# UBA1 – Ubiquitin-activating enzyme E1 1 in Arabidopsis thaliana [P93028]

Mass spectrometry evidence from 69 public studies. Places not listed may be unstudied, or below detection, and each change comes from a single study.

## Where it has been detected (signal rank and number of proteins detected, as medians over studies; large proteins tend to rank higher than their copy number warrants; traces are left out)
leaf epidermis  #150 of 3700 (1 study)
leaf epidermis (Arabidopsis thaliana with Fusarium graminearum)  #220 of 3600 (1 study)
cell suspension culture  #320 of 4800 (1 study)
mature pollen  #320 of 3700 (1 study)
root  #520 of 5700 (6 studies, 430 to 600)
seedling  #550 of 3800 (19 studies, middle half 390 to 800)
whole plant  #610 of 4600 (5 studies, 200 to 4200)
seed  #640 of 4600 (2 studies, 500 to 780)
leaf  #580 of 2600 (14 studies, middle half 480 to 750)
seedling (Arabidopsis thaliana with Actinacidiphila cocklensis)  #580 of 2400 (1 study)
shoot  #810 of 4400 (5 studies, 460 to 1500)
seedling (Arabidopsis thaliana with Actinacidiphila bryophytorum)  #600 of 2400 (1 study)
rosette  #750 of 3100 (4 studies, 65 to 1300)
cultured cells  #800 of 3500 (3 studies, 360 to 810)
dry seed  #740 of 2800 (1 study)
embryo  #1100 of 1900 (1 study)

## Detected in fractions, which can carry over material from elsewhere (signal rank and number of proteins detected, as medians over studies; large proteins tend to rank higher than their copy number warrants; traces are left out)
cotyledon, soluble fraction  #54 of 1800 (1 study)
hypocotyl, cytosol  #170 of 2900 (1 study)
leaf, ammonium sulfate fraction  #160 of 1300 (1 study)
cell suspension culture, soluble fraction  #420 of 6000 (1 study)
leaf, membranes  #290 of 1500 (1 study)
seed, polysomes  #560 of 5300 (1 study)
seed, monosomes  #920 of 6300 (1 study)
inflorescence, nuclei-enriched extract  #690 of 3200 (1 study)
chloroplasts  #890 of 3700 (1 study)
root, plasma membrane  #1400 of 4800 (1 study)

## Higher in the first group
simultaneous copper and iron deficiency vs control [rosette leaves of hydroponically grown Arabidopsis thaliana Col-0 plants]: 1.7x (n=4)

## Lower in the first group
cold (5 °C, 7 days) in the dark vs 20 °C at standard light, both with dexamethasone [leaves of hydroponically grown Arabidopsis thaliana Col-0 wild-type plants]: 3.2x
72 h vs 48 h after imbibition [seeds of Arabidopsis thaliana Col-0]: 1.9x (n=3)

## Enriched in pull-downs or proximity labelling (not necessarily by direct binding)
nuclear TurboID-YFP-NLS vs wild type, both with 50 µM biotin for 3 h [streptavidin pull-downs from 5-day-old Arabidopsis thaliana seedlings]: 2.9x (n=3)
GBPL3-TurboID-3HA pull-down vs wild-type control pull-down [streptavidin pull-downs from biotin-treated 7-day-old Arabidopsis thaliana seedlings]: quantified only in GBPL3 bait (n=2)

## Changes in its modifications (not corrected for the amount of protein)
K120 ubiquitination (K-ε-GG) (P93028): dexamethasone (10 µM, 6 h, VND7 induction) vs mock, in VND7-VP16-GR line [10-day-old Arabidopsis thaliana seedlings]: 2.5x lower (n=4)
K172 ubiquitination (K-ε-GG) (P93028): dexamethasone (10 µM, 6 h, VND7 induction) vs mock, in VND7-VP16-GR line [10-day-old Arabidopsis thaliana seedlings]: 1.6x lower (n=4)
K407 ubiquitination (K-ε-GG) (P93028): dexamethasone (10 µM, 6 h, VND7 induction) vs mock, in VND7-VP16-GR line [10-day-old Arabidopsis thaliana seedlings]: 2.9x lower (n=4)
K771 ubiquitination (K-ε-GG) (P93028): dexamethasone (10 µM, 6 h, VND7 induction) vs mock, in VND7-VP16-GR line [10-day-old Arabidopsis thaliana seedlings]: 1.8x lower (n=4)
K813 ubiquitination (K-ε-GG) (P93028): dexamethasone (10 µM, 6 h, VND7 induction) vs mock, in VND7-VP16-GR line [10-day-old Arabidopsis thaliana seedlings]: 1.6x lower (n=4)